== MTOR (Serine/threonine-protein kinase mTOR), Chlorocebus sabaeus ==

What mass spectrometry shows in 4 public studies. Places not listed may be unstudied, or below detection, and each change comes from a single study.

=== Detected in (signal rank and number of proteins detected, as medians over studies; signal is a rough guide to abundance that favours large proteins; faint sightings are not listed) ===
- Vero E6 cells — no. 1200 of 5100 (2 studies, 940 to 1400)
- Vero E6 cells (Chlorocebus sabaeus with Severe acute respiratory syndrome coronavirus 2) — no. 1200 of 4400 (3 studies, 900 to 1900)
- COS-7 cells — no. 1800 of 7900 (1 study)